## Succinyl-CoA:3-ketoacid-coenzyme A transferase (OXCT1), Macaca mulatta [F7GQS5]

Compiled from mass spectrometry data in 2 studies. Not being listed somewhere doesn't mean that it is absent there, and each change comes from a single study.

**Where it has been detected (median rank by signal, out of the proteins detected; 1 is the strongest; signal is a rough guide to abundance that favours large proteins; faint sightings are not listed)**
frontal pole [#220 of 6000 (1 study)]
superior temporal gyrus [#270 of 6000 (1 study)]
supramarginal gyrus [#280 of 6200 (1 study)]
heart [#280 of 3300 (1 study)]
hippocampus [#390 of 5800 (1 study)]
kidney [#400 of 5900 (1 study)]
entorhinal cortex [#200 of 1300 (1 study)]
hypothalamus [#530 of 6100 (1 study)]
primary visual cortex [#270 of 1200 (1 study)]
dorsolateral prefrontal cortex [#270 of 1100 (1 study)]
aortic arch [#610 of 4800 (1 study)]
stomach [#880 of 6600 (1 study)]
pituitary gland [#940 of 7200 (1 study)]
carotid artery [#740 of 4500 (1 study)]
thymus [#1000 of 6800 (1 study)]
adrenal gland [#1100 of 7100 (1 study)]
duodenum [#1000 of 5900 (1 study)]
skin of back [#970 of 5300 (1 study)]
facial skin [#800 of 3400 (1 study)]
fallopian tube [#1100 of 6400 (1 study)]
ileocecum [#1100 of 5300 (1 study)]
femoral artery [#880 of 3500 (1 study)]
thyroid gland [#1100 of 5000 (1 study)]
femoral vein [#920 of 3300 (1 study)]
skeletal muscle [#760 of 2000 (1 study)]
cecum [#1500 of 6500 (1 study)]
uterus [#1300 of 4800 (1 study)]
pancreas [#1500 of 5300 (1 study)]
spleen [#1700 of 6400 (1 study)]
lung [#2300 of 6200 (1 study)]
ovary [#2300 of 4400 (1 study)]
liver [#3000 of 4900 (1 study)]